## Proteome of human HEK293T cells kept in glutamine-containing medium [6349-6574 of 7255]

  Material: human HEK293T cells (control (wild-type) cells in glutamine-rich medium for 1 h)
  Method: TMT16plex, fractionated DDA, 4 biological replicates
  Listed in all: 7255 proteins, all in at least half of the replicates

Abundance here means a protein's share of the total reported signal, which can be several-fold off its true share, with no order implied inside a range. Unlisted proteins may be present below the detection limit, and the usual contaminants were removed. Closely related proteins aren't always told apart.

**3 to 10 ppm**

| gene | protein id | name |
| --- | --- | --- |
| ABCD1 | P33897 | ATP-binding cassette sub-family D member 1 |
| ABHD17B | Q5VST6 | Alpha/beta hydrolase domain-containing protein 17B |
| ADCY3 | O60266 | Adenylate cyclase type 3 |
| AGA | P20933 | N(4)-(beta-N-acetylglucosaminyl)-L-asparaginase |
| AGTRAP | Q6RW13 | Type-1 angiotensin II receptor-associated protein |
| AMD1 | P17707 | S-adenosylmethionine decarboxylase proenzyme |
| AMMECR1L | Q6DCA0 | AMMECR1-like protein |
| ANKRD13A | Q8IZ07 | Ankyrin repeat domain-containing protein 13A |
| AP1S3 | Q96PC3 | AP-1 complex subunit sigma-3 |
| AP4M1 | O00189 | AP-4 complex subunit mu-1 |
| AP5B1 | Q2VPB7 | AP-5 complex subunit beta-1 |
| ARHGAP22 | Q7Z5H3 | Rho GTPase-activating protein 22 |
| ARHGAP27 | Q6ZUM4 | Rho GTPase-activating protein 27 |
| ARHGAP29 | Q52LW3 | Rho GTPase-activating protein 29 |
| ARHGAP39 | Q9C0H5 | Rho GTPase-activating protein 39 |
| ARHGEF16 | Q5VV41 | Rho guanine nucleotide exchange factor 16 |
| ARL15 | Q9NXU5 | ADP-ribosylation factor-like protein 15 |
| ARL6IP6 | Q8N6S5 | ADP-ribosylation factor-like protein 6-interacting protein 6 |
| ARMC7 | Q9H6L4 | Armadillo repeat-containing protein 7 |
| ARMH3 | Q5T2E6 | Armadillo-like helical domain-containing protein 3 |
| ARRDC1 | Q8N5I2 | Arrestin domain-containing protein 1 |
| ARSK | Q6UWY0 | Arylsulfatase K |
| ATG101 | Q9BSB4 | Autophagy-related protein 101 |
| ATXN7L3 | Q14CW9 | Ataxin-7-like protein 3 |
| B3GNT2 | Q9NY97 | N-acetyllactosaminide beta-1,3-N-acetylglucosaminyltransferase 2 |
| BANP | Q8N9N5 | Protein BANP |
| BBS2 | Q9BXC9 | BBSome complex member BBS2 |
| BCAP29 | Q9UHQ4 | B-cell receptor-associated protein 29 |
| BTBD2 | Q9BX70 | BTB/POZ domain-containing protein 2 |
| C2orf69 | Q8N8R5 | Mitochondrial protein C2orf69 |
| CACHD1 | Q5VU97 | VWFA and cache domain-containing protein 1 |
| CASTOR2 | A6NHX0 | Cytosolic arginine sensor for mTORC1 subunit 2 |
| CASZ1 | Q86V15 | Zinc finger protein castor homolog 1 |
| CCL5 | P13501 | C-C motif chemokine 5 |
| CD302 | Q8IX05 | CD302 antigen |
| CD99L2 | Q8TCZ2 | CD99 antigen-like protein 2 |
| CDCA7 | Q9BWT1 | Cell division cycle-associated protein 7 |
| CDCA7L | Q96GN5 | Cell division cycle-associated 7-like protein |
| CEBPB | P17676 | CCAAT/enhancer-binding protein beta |
| CENPO | Q9BU64 | Centromere protein O |
| CHKB | Q9Y259 | Choline/ethanolamine kinase |
| CHP1 | Q99653 | Calcineurin B homologous protein 1 |
| CHRNA5 | P30532 | Neuronal acetylcholine receptor subunit alpha-5 |
| CLDN12 | P56749 | Claudin-12 |
| CNOT6 | Q9ULM6 | CCR4-NOT transcription complex subunit 6 |
| COLEC12 | Q5KU26 | Collectin-12 |
| COPZ1 | P61923 | Coatomer subunit zeta-1 |
| CREG1 | O75629 | Protein CREG1 |
| CRELD1 | Q96HD1 | Protein disulfide isomerase CRELD1 |
| CTU1 | Q7Z7A3 | Cytoplasmic tRNA 2-thiolation protein 1 |
| CYB5B | O43169 | Cytochrome b5 type B |
| CYP2S1 | Q96SQ9 | Cytochrome P450 2S1 |
| DMAC2L | Q99766 | ATP synthase subunit s, mitochondrial |
| DNAJC24 | Q6P3W2 | DnaJ homolog subfamily C member 24 |
| DNTTIP1 | Q9H147 | Deoxynucleotidyltransferase terminal-interacting protein 1 |
| DOP1B | Q9Y3R5 | Protein DOP1B |
| DPY19L1 | Q2PZI1 | Protein C-mannosyl-transferase DPY19L1 |
| DVL3 | Q92997 | Segment polarity protein dishevelled homolog DVL-3 |
| E2F3 | O00716 | Transcription factor E2F3 |
| EFNA1 | P20827 | Ephrin-A1 |
| ENTPD6 | O75354 | Ectonucleoside triphosphate diphosphohydrolase 6 |
| EPC1 | Q9H2F5 | Enhancer of polycomb homolog 1 |
| ERCC8 | Q13216 | DNA excision repair protein ERCC-8 |
| EXO1 | Q9UQ84 | Exonuclease 1 |
| EXOG | Q9Y2C4 | Nuclease EXOG, mitochondrial |
| FAM117A | Q9C073 | Protein FAM117A |
| FAM118B | Q9BPY3 | Protein FAM118B |
| FAM120C | Q9NX05 | Constitutive coactivator of PPAR-gamma-like protein 2 |
| FAM210A | Q96ND0 | Protein FAM210A |
| FAM234A | Q9H0X4 | Protein FAM234A |
| FAM8A1 | Q9UBU6 | Protein FAM8A1 |
| FHIP2B | Q86V87 | FHF complex subunit HOOK-interacting protein 2B |
| FKRP | Q9H9S5 | Ribitol 5-phosphate transferase FKRP |
| GATAD1 | Q8WUU5 | GATA zinc finger domain-containing protein 1 |
| GPAM | Q9HCL2 | Glycerol-3-phosphate acyltransferase 1, mitochondrial |
| GPBP1 | Q86WP2 | Vasculin |
| GTPBP2 | Q9BX10 | GTP-binding protein 2 |
| HAPSTR1 | Q14CZ0 | HUWE1-associated protein modifying stress responses 1 |
| HJURP | Q8NCD3 | Holliday junction recognition protein |
| HOOK2 | Q96ED9 | Protein Hook homolog 2 |
| HOXD11 | P31277 | Homeobox protein Hox-D11 |
| HPSE | Q9Y251 | Heparanase |
| HSF2 | Q03933 | Heat shock factor protein 2 |
| IPO13 | O94829 | Importin-13 |
| IPPK | Q9H8X2 | Inositol-pentakisphosphate 2-kinase |
| ITGA1 | P56199 | Integrin alpha-1 |
| ITPKC | Q96DU7 | Inositol-trisphosphate 3-kinase C |
| KANSL1 | Q7Z3B3 | KAT8 regulatory NSL complex subunit 1 |
| KAT5 | Q92993 | Histone acetyltransferase KAT5 |
| KBTBD4 | Q9NVX7 | Kelch repeat and BTB domain-containing protein 4 |
| KCTD2 | Q14681 | BTB/POZ domain-containing protein KCTD2 |
| KIAA0586 | Q9BVV6 | Protein TALPID3 |
| KIAA1217 | Q5T5P2 | Sickle tail protein homolog |
| KMT2C | Q8NEZ4 | Histone-lysine N-methyltransferase 2C |
| LARP1B | Q659C4 | La-related protein 1B |
| LARP6 | Q9BRS8 | La-related protein 6 |
| LCMT2 | O60294 | tRNA wybutosine-synthesizing protein 4 |
| LETMD1 | Q6P1Q0 | LETM1 domain-containing protein 1 |
| LMTK2 | Q8IWU2 | Serine/threonine-protein kinase LMTK2 |
| LPIN1 | Q14693 | Phosphatidate phosphatase LPIN1 |
| LRIG2 | O94898 | Leucine-rich repeats and immunoglobulin-like domains protein 2 |
| LRRIQ1 | Q96JM4 | Leucine-rich repeat- and IQ domain-containing protein 1 |
| LXN | Q9BS40 | Latexin |
| MAP2 | P11137 | Microtubule-associated protein 2 |
| MAP3K3 | Q99759 | Mitogen-activated protein kinase kinase kinase 3 |
| MARK4 | Q96L34 | MAP/microtubule affinity-regulating kinase 4 |
| MCEE | Q96PE7 | Methylmalonyl-CoA epimerase, mitochondrial |
| MEF2D | Q14814 | Myocyte-specific enhancer factor 2D |
| METAP1D | Q6UB28 | Methionine aminopeptidase 1D, mitochondrial |
| METTL8 | Q9H825 | tRNA N(3)-cytidine methyltransferase METTL8, mitochondrial |
| MINDY1 | Q8N5J2 | Ubiquitin carboxyl-terminal hydrolase MINDY-1 |
| MLX | Q9UH92 | Max-like protein X |
| MPV17 | P39210 | Mitochondrial inner membrane protein Mpv17 |
| MRFAP1L2 | B2RBV5 | MORF4 family associated protein 1 like 2 |
| MROH2A | A6NES4 | Maestro heat-like repeat-containing protein family member 2A |
| MRPL42 | Q9Y6G3 | Large ribosomal subunit protein mL42 |
| MYC | P01106 | Myc proto-oncogene protein |
| MYD88 | Q99836 | Myeloid differentiation primary response protein MyD88 |
| NAA38 | Q9BRA0 | N-alpha-acetyltransferase 38, NatC auxiliary subunit |
| NAB1 | Q13506 | NGFI-A-binding protein 1 |
| NBEA | Q8NFP9 | Neurobeachin |
| NCK2 | O43639 | Cytoplasmic protein NCK2 |
| NCOA1 | Q15788 | Nuclear receptor coactivator 1 |
| NEK2 | P51955 | Serine/threonine-protein kinase Nek2 |
| NIPA2 | Q8N8Q9 | Magnesium transporter NIPA2 |
| NRM | Q8IXM6 | Nurim |
| NUDT8 | Q8WV74 | Mitochondrial coenzyme A diphosphatase NUDT8 |
| OMA1 | Q96E52 | Metalloendopeptidase OMA1, mitochondrial |
| ORC1 | Q13415 | Origin recognition complex subunit 1 |
| ORMDL2 | Q53FV1 | ORM1-like protein 2 |
| P3H2 | Q8IVL5 | Prolyl 3-hydroxylase 2 |
| PARD6G | Q9BYG4 | Partitioning defective 6 homolog gamma |
| PCGF1 | Q9BSM1 | Polycomb group RING finger protein 1 |
| PDZD8 | Q8NEN9 | PDZ domain-containing protein 8 |
| PEX16 | Q9Y5Y5 | Peroxisomal membrane protein PEX16 |
| PHACTR2 | O75167 | Phosphatase and actin regulator 2 |
| PHF21A | Q96BD5 | PHD finger protein 21A |
| PHKA2 | P46019 | Phosphorylase b kinase regulatory subunit alpha, liver isoform |
| PHYHD1 | Q5SRE7 | Phytanoyl-CoA dioxygenase domain-containing protein 1 |
| PITX1 | P78337 | Pituitary homeobox 1 |
| PLCB1 | Q9NQ66 | 1-phosphatidylinositol 4,5-bisphosphate phosphodiesterase beta-1 |
| PLD2 | O14939 | Phospholipase D2 |
| PLEKHA3 | Q9HB20 | Pleckstrin homology domain-containing family A member 3 |
| PLSCR1 | O15162 | Phospholipid scramblase 1 |
| PNKD | Q8N490 | Probable thioesterase PNKD |
| POMGNT1 | Q8WZA1 | Protein O-linked-mannose beta-1,2-N-acetylglucosaminyltransferase 1 |
| PPP1R35 | Q8TAP8 | Protein phosphatase 1 regulatory subunit 35 |
| PRAME | P78395 | Melanoma antigen preferentially expressed in tumors |
| PRELID3B | Q9Y3B1 | PRELI domain containing protein 3B |
| PRKAG2 | Q9UGJ0 | 5'-AMP-activated protein kinase subunit gamma-2 |
| PRMT6 | Q96LA8 | Protein arginine N-methyltransferase 6 |
| PRXL2B | Q8TBF2 | Prostamide/prostaglandin F synthase |
| PXK | Q7Z7A4 | PX domain-containing protein kinase-like protein |
| RAB11FIP2 | Q7L804 | Rab11 family-interacting protein 2 |
| RAD1 | O60671 | Cell cycle checkpoint protein RAD1 |
| RAD17 | O75943 | Cell cycle checkpoint protein RAD17 |
| RBCK1 | Q9BYM8 | RanBP-type and C3HC4-type zinc finger-containing protein 1 |
| RBMX2 | Q9Y388 | RNA-binding motif protein, X-linked 2 |
| RBPMS | Q93062 | RNA-binding protein with multiple splicing |
| REV3L | O60673 | DNA polymerase zeta catalytic subunit |
| RILPL1 | Q5EBL4 | RILP-like protein 1 |
| RNASEH1 | O60930 | Ribonuclease H1 |
| RPS6KA5 | O75582 | Ribosomal protein S6 kinase alpha-5 |
| SDSL | Q96GA7 | Serine dehydratase-like |
| SEC61A2 | Q9H9S3 | Protein transport protein Sec61 subunit alpha isoform 2 |
| SELENOH | Q8IZQ5 | Selenoprotein H |
| SENP7 | Q9BQF6 | Sentrin-specific protease 7 |
| SHROOM1 | Q2M3G4 | Protein Shroom1 |
| SLC11A2 | P49281 | Natural resistance-associated macrophage protein 2 |
| SLC26A6 | Q9BXS9 | Solute carrier family 26 member 6 |
| SLC29A1 | Q99808 | Equilibrative nucleoside transporter 1 |
| SLC30A6 | Q6NXT4 | Zinc transporter 6 |
| SLC38A10 | Q9HBR0 | Solute carrier family 38 member 10 |
| SLC38A9 | Q8NBW4 | Neutral amino acid transporter 9 |
| SLC39A8 | Q9C0K1 | Metal cation symporter ZIP8 |
| SLC5A3 | P53794 | Sodium/myo-inositol cotransporter |
| SLC7A2 | P52569 | Cationic amino acid transporter 2 |
| SMOC1 | Q9H4F8 | SPARC-related modular calcium-binding protein 1 |
| SMYD4 | Q8IYR2 | Protein-lysine N-methyltransferase SMYD4 |
| ST7 | Q9NRC1 | Suppressor of tumorigenicity 7 protein |
| STIL | Q15468 | SCL-interrupting locus protein |
| SUV39H1 | O43463 | Histone-lysine N-methyltransferase SUV39H1 |
| SYS1 | Q8N2H4 | Protein SYS1 homolog |
| TAF1C | Q15572 | TATA box-binding protein-associated factor RNA polymerase I subunit C |
| TBC1D22B | Q9NU19 | TBC1 domain family member 22B |
| TBC1D7 | Q9P0N9 | TBC1 domain family member 7 |
| TBCEL | Q5QJ74 | Tubulin-specific chaperone cofactor E-like protein |
| TCP11L1 | Q9NUJ3 | T-complex protein 11-like protein 1 |
| THAP4 | Q8WY91 | Peroxynitrite isomerase THAP4 |
| TIMM10B | Q9Y5J6 | Mitochondrial import inner membrane translocase subunit Tim10 B |
| TMEM115 | Q12893 | Transmembrane protein 115 |
| TMEM168 | Q9H0V1 | Transmembrane protein 168 |
| TMEM177 | Q53S58 | Transmembrane protein 177 |
| TNFAIP8 | O95379 | Tumor necrosis factor alpha-induced protein 8 |
| TNKS | O95271 | Poly [ADP-ribose] polymerase tankyrase-1 |
| TNS3 | Q68CZ2 | Tensin-3 |
| TOMM6 | Q96B49 | Mitochondrial import receptor subunit TOM6 homolog |
| TPBG | Q13641 | Trophoblast glycoprotein |
| TRIOBP | Q9H2D6 | TRIO and F-actin-binding protein |
| TROAP | Q12815 | Tastin |
| TRPT1 | Q86TN4 | tRNA 2'-phosphotransferase 1 |
| TSC22D3 | Q99576 | TSC22 domain family protein 3 |
| TXNDC15 | Q96J42 | Thioredoxin domain-containing protein 15 |
| TXNL4B | Q9NX01 | Thioredoxin-like protein 4B |
| UAP1L1 | Q3KQV9 | UDP-N-acetylhexosamine pyrophosphorylase-like protein 1 |
| UBE2J2 | Q8N2K1 | Ubiquitin-conjugating enzyme E2 J2 |
| UBIAD1 | Q9Y5Z9 | UbiA prenyltransferase domain-containing protein 1 |
| UBTD2 | Q8WUN7 | Ubiquitin domain-containing protein 2 |
| USP42 | Q9H9J4 | Ubiquitin carboxyl-terminal hydrolase 42 |
| VAMP4 | O75379 | Vesicle-associated membrane protein 4 |
| WDR17 | Q8IZU2 | WD repeat-containing protein 17 |
| WEE1 | P30291 | Wee1-like protein kinase |
| XRCC2 | O43543 | DNA repair protein XRCC2 |
| XRCC3 | O43542 | DNA repair protein XRCC3 |
| YBEY | P58557 | Endoribonuclease YbeY |
| ZBTB1 | Q9Y2K1 | Zinc finger and BTB domain-containing protein 1 |
| ZBTB34 | Q8NCN2 | Zinc finger and BTB domain-containing protein 34 |
| ZBTB48 | P10074 | Zinc finger and BTB domain-containing protein 48 |
| ZER1 | Q7Z7L7 | Protein zer-1 homolog |
| ZFP1 | Q6P2D0 | Zinc finger protein 1 homolog |
| ZKSCAN1 | P17029 | Zinc finger protein with KRAB and SCAN domains 1 |
| ZMAT5 | Q9UDW3 | Zinc finger matrin-type protein 5 |
| ZNF195 | O14628 | Zinc finger protein 195 |
| ZNF516 | Q92618 | Zinc finger protein 516 |
| ZNF668 | Q96K58 | Zinc finger protein 668 |
| ZNF800 | Q2TB10 | Zinc finger protein 800 |